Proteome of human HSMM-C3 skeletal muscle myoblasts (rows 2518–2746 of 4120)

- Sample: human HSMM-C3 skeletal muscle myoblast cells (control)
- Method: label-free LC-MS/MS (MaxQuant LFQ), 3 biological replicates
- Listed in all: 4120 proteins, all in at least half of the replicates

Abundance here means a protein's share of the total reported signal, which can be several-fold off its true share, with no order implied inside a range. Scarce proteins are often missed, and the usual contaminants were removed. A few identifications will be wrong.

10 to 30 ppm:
- ABCC1
- ABHD11
- ABHD16A
- ACO1
- ACOT8
- ACP1
- ACSF2
- ADK
- ADSL
- AIDA
- ALG6
- ALMS1
- ANLN
- AP3D1
- APOL2
- ARGLU1
- ARMCX3
- ATG9A
- ATPAF1
- AUH
- AURKB
- BCAM
- BICD2
- BMI1
- BOLA2
- BPNT1
- BRK1
- C11orf68
- C1GALT1
- CCDC90B
- CEP55
- CGGBP1
- CHAF1A
- CHD3
- CHMP5
- CHN1
- CLASP1
- CLTCL1
- CMC4
- CNOT1
- COA6
- COPG2
- COX17
- CRKL
- CUX1
- DCAF13
- DCTN4
- DCTN6
- DDX20
- DIAPH2
- DIAPH3
- DNAJC7
- DNTTIP1
- DPF2
- DPP3
- DYNC1LI1
- DYNLL2
- EFHD2
- EIF2B3
- EMC4
- EMC6
- ENY2
- EOGT
- EPDR1
- ERAL1
- ERGIC2
- ERLEC1
- EXOSC3
- FANCD2
- FAS
- FCGRT
- FKBP11
- FKBP14
- FSTL1
- G6PC3
- GLA
- GLT8D2
- GNG2
- GOLGA4
- GOLT1B
- GTF3C2
- HAX1
- HEBP1
- HIRIP3
- HK2
- HSPG2
- IDE
- IFIT1
- INPP5K
- INTS5
- IST1
- ITGB5
- JPT1
- KDSR
- KIFBP
- LAMA2
- LAMTOR2
- LPCAT2
- MAGED2
- MALSU1
- MAP7D1
- MEPCE
- MFSD10
- MMAB
- MMP2
- MMS19
- MORF4L1
- MPHOSPH8
- MRPL35
- MRPS12
- MRPS14
- MRPS17
- MRPS18C
- MRPS21
- MTIF2
- MYADM
- MYO5B
- MYO6
- MYO9B
- NARS2
- NAXE
- NDUFA3
- NDUFA7
- NDUFB1
- NELFCD
- NGDN
- NGRN
- NHP2
- NIF3L1
- NIPBL
- NOMO1
- NOP14
- NOP16
- NUDCD1
- OSTF1
- OXSR1
- PAFAH1B3
- PCCA
- PCCB
- PCYOX1L
- PDIA5
- PEA15
- PGP
- PIN1
- PKD2
- PNO1
- POLR1C
- POLR1E
- POLR2G
- PPIL3
- PPME1
- PPP1R10
- PRRC2A
- PSMD10
- QPCTL
- QRICH1
- RAB12
- RAB3B
- RABL3
- RACGAP1
- RB1
- RCL1
- RETREG3
- ROCK2
- ROMO1
- RPRD2
- RRP1B
- SAR1B
- SCFD2
- SCGN
- SDCBP
- SH3BGRL
- SIGMAR1
- SLC12A2
- SLC25A17
- SLC35F6
- SLC43A3
- SLC44A2
- SLC4A1AP
- SLC4A7
- SMAD4
- SMAP
- SPPL2A
- STC2
- STK39
- STX18
- SUZ12
- TCEAL4
- TFB2M
- THUMPD1
- TIMM21
- TIPRL
- TK2
- TMED5
- TMEM131
- TMEM14C
- TMEM165
- TMEM30A
- TMEM41B
- TMEM50A
- TMX4
- TOE1
- TOMM6
- TOX4
- TRIR
- TRNT1
- UBAC2
- UBE2A
- UBE3A
- UBL5
- UBQLN2
- UBXN1
- UFSP2
- WARS2
- WASF2
- WDR48
- WFS1
- XPC
- XRCC1
- YBX3
- YIPF3
- YIPF5
- ZC3H13
- ZCCHC8
- ZFP91
- ZMYND11
- ZNF22
- ZNF24
- ZNF384